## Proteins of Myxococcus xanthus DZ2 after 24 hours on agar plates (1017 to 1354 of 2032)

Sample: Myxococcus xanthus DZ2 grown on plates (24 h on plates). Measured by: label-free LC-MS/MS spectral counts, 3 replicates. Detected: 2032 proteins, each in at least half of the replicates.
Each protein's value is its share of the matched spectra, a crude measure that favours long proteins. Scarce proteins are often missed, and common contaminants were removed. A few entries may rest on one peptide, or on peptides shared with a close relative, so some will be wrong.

Rank	Gene or accession	Protein name	Abundance (ppm)
1017	WP_020478212.1	signal protein PDZ	220
1018	WP_020478157.1	acyl-CoA synthetase	220
1019	WP_011556547.1	glycoside hydrolase family 3	220
1020	WP_011552354.1	bifunctional aspartate kinase/homoserine dehydrogenase I	220
1021	WP_026114071.1	peptidylprolyl isomerase	220
1022	WP_011552321.1	hypothetical protein	220
1023	WP_011552826.1	molybdenum cofactor biosynthesis protein	220
1024	folD2	Bifunctional protein FolD 2	220
1025	WP_011554682.1	protein-export membrane protein SecD	220
1026	WP_043611920.1	hypothetical protein	220
1027	WP_011550653.1	HIT family protein	220
1028	WP_011556959.1	membrane protein	220
1029	WP_011550345.1	sulfurtransferase	220
1030	WP_011556849.1	hypothetical protein	220
1031	WP_011552010.1	peptidase S66	220
1032	WP_011553698.1	hypothetical protein	220
1033	WP_011555576.1	transcriptional regulator	220
1034	WP_011552921.1	hypothetical protein	220
1035	WP_011555145.1	hypothetical protein	220
1036	WP_011550868.1	hypothetical protein	220
1037	WP_011557139.1	Xaa-Pro aminopeptidase	220
1038	WP_026114304.1	peptidase M19	220
1039	WP_020478771.1	hypothetical protein	220
1040	WP_011550205.1	RNA degradosome polyphosphate kinase	220
1041	WP_011555983.1	enoyl-[acyl-carrier-protein] reductase	220
1042	WP_011552332.1	thiol reductase thioredoxin	220
1043	WP_011556318.1	5'-methylthioadenosine phosphorylase	220
1044	WP_043612629.1	methionine aminopeptidase	220
1045	WP_011553167.1	DNA-binding response regulator	210
1046	WP_011552176.1	peptidase M16	210
1047	WP_011551913.1	DNA damage-inducible protein	210
1048	lipA	Lipoyl synthase	210
1049	WP_011553470.1	molybdopterin-binding protein	210
1050	WP_011556065.1	hypothetical protein	210
1051	WP_011551641.1	haloacid dehalogenase	210
1052	WP_026113885.1	amidophosphoribosyltransferase	210
1053	WP_011556645.1	hypothetical protein	210
1054	WP_011555080.1	peptidase M20	210
1055	WP_011551563.1	biopolymer transporter ExbD	210
1056	WP_020478080.1	thioesterase	210
1057	WP_011553858.1	threonylcarbamoyl-AMP synthase	210
1058	WP_011550662.1	hypothetical protein	210
1059	WP_011554893.1	ABC transporter substrate-binding protein	210
1060	WP_011556428.1	glucokinase	210
1061	WP_026113987.1	glucose-1-phosphate thymidylyltransferase	210
1062	WP_011555291.1	phytase	210
1063	WP_011554046.1	histidinol-phosphate transaminase	210
1064	WP_011554644.1	Flp pilus assembly protein CpaB	210
1065	WP_011550902.1	VWA domain-containing protein	210
1066	WP_020478772.1	hypothetical protein	210
1067	WP_011551230.1	acetyl-CoA carboxylase biotin carboxyl carrier protein subunit	210
1068	rpmI	Large ribosomal subunit protein bL35	210
1069	WP_020480777.1	hypothetical protein	210
1070	WP_011556521.1	MarR family transcriptional regulator	210
1071	WP_011555740.1	riboflavin biosynthesis protein RibF	210
1072	WP_011555525.1	hypothetical protein	210
1073	WP_011557318.1	hypothetical protein	210
1074	WP_011556979.1	peptide-methionine (S)-S-oxide reductase	210
1075	WP_011554235.1	two-component system response regulator	210
1076	WP_011552433.1	pyridoxal-dependent decarboxylase	210
1077	WP_011556432.1	mannose-1-phosphate guanylyltransferase	210
1078	WP_011556618.1	chemotaxis protein CheY	210
1079	WP_011556284.1	serine protease	210
1080	WP_011550748.1	carbonic anhydrase	210
1081	WP_011554013.1	aldo/keto reductase	210
1082	WP_011551638.1	NAD-dependent epimerase	210
1083	WP_011550743.1	histidine kinase	210
1084	WP_011555071.1	peptidase M20	200
1085	WP_020477610.1	diguanylate cyclase	200
1086	WP_011552772.1	acetyl-CoA carboxylase subunit beta	200
1087	nusB	Transcription antitermination protein NusB	200
1088	WP_011554363.1	hypothetical protein	200
1089	WP_026114248.1	hypothetical protein	200
1090	WP_011557070.1	oligoribonuclease	200
1091	WP_026114035.1	phenylalanine 4-monooxygenase	200
1092	WP_020477634.1	polynucleotide adenylyltransferase PcnB	200
1093	WP_011556813.1	transcriptional regulator	200
1094	AAF81069.1	mannose-1-phosphate-guanyltransferase-like protein	190
1095	WP_011554333.1	nucleotide exchange factor GrpE	190
1096	WP_011553584.1	sigma-54-dependent Fis family transcriptional regulator	190
1097	WP_011555982.1	two-component system response regulator	190
1098	WP_011551621.1	DNA-directed RNA polymerase sigma-70 factor	190
1099	WP_011553075.1	hypothetical protein	190
1100	WP_011553428.1	peptide deformylase	190
1101	WP_011555921.1		190
1102	WP_011556304.1	amidase	190
1103	WP_011553781.1	dehydrogenase	190
1104	WP_043612021.1	3-aminobutyryl-CoA ammonia-lyase	190
1105	WP_011554636.1	farnesyl-diphosphate synthase	190
1106	WP_011556977.1	ornithine cyclodeaminase	190
1107	WP_011554387.1	hypothetical protein	190
1108	WP_011554153.1	hypothetical protein	190
1109	WP_011554572.1	hypothetical protein	190
1110	WP_020478505.1	peptidylprolyl isomerase	190
1111	WP_043612967.1	hypothetical protein	190
1112	WP_011552086.1	hypothetical protein	190
1113	WP_020478308.1	shikimate 5-dehydrogenase	190
1114	vegA	Vegetative protein	190
1115	WP_011552731.1	multifunctional 2',3'-cyclic-nucleotide 2'-phosphodiesterase/5'-nucleotidase/3'-nucleotidase	190
1116	WP_020477750.1	teichoic acid biosynthesis protein	190
1117	WP_011552063.1	hypothetical protein	190
1118	WP_011552535.1	EscV/YscV/HrcV family type III secretion system export apparatus protein	190
1119	WP_011550469.1	DUF1338 domain-containing protein	190
1120	WP_011556919.1	hypothetical protein	190
1121	WP_011556886.1	two-component system response regulator	190
1122	WP_011556583.1	hypothetical protein	190
1123	WP_011555689.1	PEGA domain-containing protein	190
1124	WP_011552134.1	transcriptional regulator	190
1125	WP_011550670.1	hypothetical protein	190
1126	WP_011553004.1	hydrolase	190
1127	AAV40996.1		190
1128	WP_011551761.1	peptidase S1	190
1129	WP_011553733.1	hypothetical protein	190
1130	WP_043612774.1	tetratricopeptide repeat protein	190
1131	WP_011555744.1	hypothetical protein	190
1132	WP_011554640.1	FHA domain-containing protein	190
1133	WP_011555022.1	hypothetical protein	190
1134	WP_043613087.1	NUDIX hydrolase	190
1135	WP_011555769.1		190
1136	WP_043612592.1	malto-oligosyltrehalose trehalohydrolase	190
1137	WP_026113790.1	hypothetical protein	190
1138	WP_011550462.1	adenosylmethionine--8-amino-7-oxononanoate aminotransferase BioA	190
1139	WP_011551571.1	hypothetical protein	190
1140	WP_011556129.1	hypothetical protein	190
1141	WP_020478715.1	hypothetical protein	190
1142	WP_011556626.1	hypothetical protein	190
1143	WP_011553152.1	hypothetical protein	190
1144	WP_011556613.1	cyclic nucleotide-binding protein	190
1145	WP_043611594.1	hypothetical protein	190
1146	WP_011551477.1	DNA-binding protein	190
1147	lipB	Octanoyltransferase	190
1148	WP_011554614.1	glycosyl transferase family 2	190
1149	WP_011550998.1	haloacid dehalogenase	190
1150	WP_011551218.1	hypothetical protein	190
1151	WP_020478751.1	protein kinase	190
1152	WP_011555847.1	short-chain dehydrogenase	190
1153	WP_043612011.1	nicotinate-nucleotide diphosphorylase (carboxylating)	180
1154	WP_011551543.1	hypothetical protein	180
1155	WP_011552943.1	antibiotic biosynthesis monooxygenase	170
1156	WP_011556534.1	enoyl-CoA hydratase	170
1157	WP_011552779.1	crotonase	170
1158	WP_011552232.1	NADP oxidoreductase	170
1159	WP_011553081.1	hypothetical protein	170
1160	WP_011556701.1	hypothetical protein	170
1161	WP_011551229.1	hypothetical protein	170
1162	WP_011555548.1	acetyl-CoA carboxylase biotin carboxyl carrier protein subunit	170
1163	WP_011553981.1	hypothetical protein	170
1164	WP_011553528.1	[cytidine(C)-cytidine(C)-adenosine (A)]-adding enzyme	170
1165	WP_043611981.1	hypothetical protein	170
1166	WP_011553713.1	hypothetical protein	170
1167	cheB4	Protein-glutamate methylesterase/protein-glutamine glutaminase 4	170
1168	WP_011556659.1	hybrid sensor histidine kinase/response regulator	170
1169	WP_011557251.1	hypothetical protein	170
1170	WP_011554083.1	hypothetical protein	170
1171	WP_011555859.1	histone deacetylase	170
1172	WP_011554770.1	carbonic anhydrase	170
1173	WP_011553929.1	elongation factor GreAB	170
1174	WP_011554490.1	tail protein	170
1175	AAF18101.1		170
1176	WP_011554856.1	divalent ion tolerance protein CutA	170
1177	WP_011555023.1	hypothetical protein	170
1178	WP_011554607.1	NAD(P)-dependent oxidoreductase	170
1179	WP_011550496.1	isoleucine--tRNA ligase	170
1180	WP_011556801.1	dihydroneopterin aldolase	170
1181	WP_011557399.1	pseudouridine synthase	170
1182	WP_011554681.1	preprotein translocase subunit SecF	170
1183	WP_011554337.1	NUDIX hydrolase	170
1184	WP_026114005.1	hypothetical protein	170
1185	deoD	Purine nucleoside phosphorylase DeoD-type	170
1186	WP_011555779.1	SpoVR-like protein	170
1187	WP_011552425.1	peptide-methionine (R)-S-oxide reductase	170
1188	WP_011551476.1	DNA-binding transcriptional regulator	170
1189	WP_020478990.1	thiol-disulfide oxidoreductase	170
1190	WP_011556138.1	bacillithiol biosynthesis deacetylase BshB1	170
1191	WP_020479182.1	transcriptional regulator	170
1192	WP_011555345.1	hypothetical protein	170
1193	WP_011554888.1	peptide chain release factor 1	170
1194	WP_011555843.1	aldose 1-epimerase	170
1195	WP_011553973.1	FAD-dependent oxidoreductase	170
1196	WP_011554370.1	SAM-dependent methyltransferase	170
1197	WP_011554937.1	hypothetical protein	170
1198	WP_043612873.1	SusC/RagA family TonB-linked outer membrane protein	170
1199	WP_020479170.1	thioredoxin	170
1200	WP_011550933.1	hypothetical protein	170
1201	WP_011552492.1	hypothetical protein	160
1202	WP_011554463.1	two-component system sensor histidine kinase/response regulator	160
1203	WP_011555288.1	molecular chaperone DnaK	160
1204	WP_011553718.1	hypothetical protein	160
1205	WP_011553959.1	poly(3-hydroxyalkanoate) depolymerase	160
1206	WP_011553118.1	23S rRNA (guanosine(2251)-2'-O)-methyltransferase RlmB	160
1207	WP_020478270.1	iron ABC transporter substrate-binding protein	160
1208	WP_011551782.1	sodium-translocating pyrophosphatase	160
1209	WP_011551036.1	short-chain dehydrogenase	160
1210	MXAN_5909	Uncharacterized oxidoreductase MXAN_5909	160
1211	WP_002637270.1	dynein regulation protein LC7	160
1212	WP_011554815.1	acylaldehyde oxidase	160
1213	WP_011552674.1	hypothetical protein	160
1214	WP_011556882.1	PBS lyase	160
1215	apt	Adenine phosphoribosyltransferase	160
1216	gmk	Guanylate kinase	160
1217	WP_026114332.1	deaminase/reductase	160
1218	WP_011550285.1	oxidoreductase	160
1219	WP_011551113.1	cysteine synthase	160
1220	WP_011551529.1	serine/threonine protein phosphatase	160
1221	WP_011554788.1	type VI secretion protein	160
1222	WP_011556031.1	cytochrome CBB3	160
1223	WP_011552572.1	sigma-54-dependent Fis family transcriptional regulator	160
1224	WP_011553383.1	molecular chaperone DnaJ	160
1225	acyP	Acylphosphatase	160
1226	WP_043612483.1	hypothetical protein	160
1227	WP_026114074.1	peptidase	160
1228	WP_026114022.1	hypothetical protein	160
1229	WP_020478869.1	serine/threonine protein kinase	160
1230	WP_020478789.1	glutamine amidotransferase	160
1231	WP_011551547.1	peptide deformylase	160
1232	WP_011556139.1	N-acetyl-alpha-D-glucosaminyl L-malate synthase BshA	160
1233	WP_011555922.1	hypothetical protein	160
1234	WP_011554751.1	riboflavin biosynthesis protein RibD	160
1235	WP_011553095.1	methylenetetrahydrofolate reductase	160
1236	WP_011551711.1	aminotransferase class I	160
1237	WP_011553154.1	FHA domain-containing protein	160
1238	WP_026113802.1	MBL fold metallo-hydrolase	160
1239	WP_011551141.1	hypothetical protein	160
1240	WP_011555673.1	MBL fold hydrolase	160
1241	WP_011554301.1	polyketide synthase	160
1242	WP_011556052.1	transcriptional regulator	160
1243	WP_026114031.1	ribonucleoside-diphosphate reductase	160
1244	WP_011553371.1	cyclic diguanylate phosphodiesterase	160
1245	WP_011553158.1	FHA domain-containing protein	160
1246	WP_026113938.1	hypothetical protein	160
1247	WP_011551519.1	LysR family transcriptional regulator	160
1248	dxs	1-deoxy-D-xylulose-5-phosphate synthase	160
1249	WP_011550232.1	hypothetical protein	160
1250	WP_011557261.1	ketosteroid isomerase	160
1251	WP_011552819.1	hypothetical protein	160
1252	WP_011552748.1	protein kinase	160
1253	WP_011556126.1	acetyltransferase	160
1254	WP_026113812.1	AMP-binding protein	160
1255	WP_011552055.1	hypothetical protein	160
1256	WP_011551131.1	formimidoylglutamate deiminase	160
1257	WP_011554605.1	dTDP-4-dehydrorhamnose 3,5-epimerase	160
1258	WP_011552874.1	phosphodiesterase	160
1259	WP_011551875.1	deaminase reductase	160
1260	WP_011551067.1	hypothetical protein	160
1261	WP_011551419.1	hypothetical protein	160
1262	WP_011552031.1	DNA polymerase III, subunit gamma and tau, partial	160
1263	WP_011551184.1	hypothetical protein	160
1264	WP_011557236.1	hypothetical protein	160
1265	AAF81068.1	protein phosphatase 1	160
1266	WP_011550706.1	arsenate reductase	160
1267	WP_011554453.1	fructose 1,6-bisphosphatase	160
1268	WP_011552243.1	calmodulin	160
1269	WP_011552959.1	ATP-binding protein	160
1270	WP_026113758.1	hypothetical protein	160
1271	WP_011555312.1	diguanylate cyclase	160
1272	WP_011554160.1	hypothetical protein	160
1273	WP_020478619.1	glycosyl hydrolase	160
1274	WP_020478855.1	histidine kinase	140
1275	AAC44537.1	chemotactic response regulator	140
1276	WP_011551503.1	glutamine--fructose-6-phosphate aminotransferase	140
1277	WP_011550686.1	multidrug ABC transporter ATP-binding protein	140
1278	WP_011555716.1		140
1279	WP_011553705.1	hypothetical protein	140
1280	WP_011551144.1	SAM-dependent methyltransferase	140
1281	WP_011550176.1	hypothetical protein	140
1282	WP_020478133.1	peptidyl-prolyl cis-trans isomerase	140
1283	WP_044277777.1	chemotaxis response regulator protein-glutamate methylesterase	140
1284	WP_011552873.1	TatD family hydrolase	140
1285	WP_011554643.1	secretion system protein F	140
1286	coaX	Type III pantothenate kinase	140
1287	WP_011552609.1	hypothetical protein	140
1288	WP_011555123.1	Cys-rich repeat-containing protein	140
1289	WP_011554428.1	NAD(P)H quinone oxidoreductase	140
1290	WP_011553133.1	hypothetical protein	140
1291	WP_020478759.1	hypothetical protein	140
1292	WP_026114337.1	GGDEF domain-containing protein	140
1293	WP_011552517.1	EscN/YscN/HrcN family type III secretion system ATPase	140
1294	WP_011554946.1	hypothetical protein	140
1295	WP_011550696.1	carboxylate--amine ligase	140
1296	WP_011553250.1	FHA domain-containing protein	140
1297	WP_026113925.1	signal peptidase	140
1298	WP_011552858.1	protease	140
1299	WP_020478701.1		140
1300	WP_026113930.1	hypothetical protein	140
1301	WP_011551562.1	biopolymer transporter ExbD	140
1302	WP_011550806.1		140
1303	WP_011557111.1	NUDIX hydrolase	140
1304	WP_020477642.1	hypothetical protein	140
1305	WP_020478220.1	hypothetical protein	140
1306	WP_011555195.1	hypothetical protein	140
1307	WP_011555528.1	nicotinamidase	140
1308	WP_011556367.1	peptidase M48	140
1309	WP_011555562.1	UDP-N-acetylmuramoyl-tripeptide--D-alanyl-D-alanine ligase	140
1310	WP_020477649.1	septum formation inhibitor Maf	140
1311	WP_011555941.1	peptide chain release factor 3	140
1312	WP_011554538.1	hypothetical protein	140
1313	WP_011556786.1	biopolymer transporter ExbD	140
1314	WP_011552144.1	hypothetical protein	140
1315	WP_011551312.1	hypothetical protein	140
1316	WP_011557228.1	hypothetical protein	140
1317	WP_026113789.1	pilus assembly protein PilM	140
1318	WP_020477946.1	amidohydrolase	140
1319	WP_026113964.1	hydroxymethylbilane synthase	140
1320	WP_011550920.1	acyl-CoA dehydrogenase	140
1321	WP_020478224.1	hypothetical protein	140
1322	WP_011552333.1	FHA domain-containing protein	140
1323	WP_011555953.1	type 12 methyltransferase	140
1324	WP_011552505.1	ABC transporter	140
1325	WP_020478658.1	hypothetical protein	140
1326	WP_011555063.1	hypothetical protein	140
1327	WP_011551168.1	hypothetical protein	140
1328	WP_011552827.1	peptidase M28	140
1329	WP_026113873.1	hypothetical protein	140
1330	WP_011554797.1		130
1331	WP_026114268.1	cyclase	130
1332	MXAN_7062	Probable transcriptional regulatory protein MXAN_7062	130
1333	WP_020478309.1	3-dehydroquinate synthase	130
1334	WP_011553850.1	PBS lyase	130
1335	WP_002640507.1	1,4-dihydroxy-2-naphthoyl-CoA synthase	130
1336	WP_011554079.1	DNA-binding response regulator	130
1337	WP_011553766.1	hydroxymethylglutaryl-CoA lyase	130
1338	WP_020478423.1	hypothetical protein	130
1339	WP_011555674.1	hypothetical protein	130
1340	WP_011551478.1	FHA domain-containing protein	130
1341	WP_011552727.1	uroporphyrinogen III methyltransferase	130
1342	WP_011555072.1	hypothetical protein	130
1343	WP_011553486.1	methyl-accepting chemotaxis protein	130
1344	obg	GTPase Obg	130
1345	WP_011554213.1	ribonuclease R	130
1346	WP_011554308.1	L-prolyl-AMP ligase PltF	130
1347	WP_011552434.1	glycosyl transferase family 2	130
1348	WP_011552723.1	hypothetical protein	130
1349	WP_011553057.1	peptidoglycan-binding protein	130
1350	WP_011553597.1	hypothetical protein	130
1351	WP_011553657.1	NADPH-dependent ferric siderophore reductase	130
1352	WP_011555030.1	diaminopimelate epimerase	130
1353	WP_020478618.1	serine acetyltransferase	130
1354	WP_020478824.1	tRNAHis-5'-guanylyltransferase	130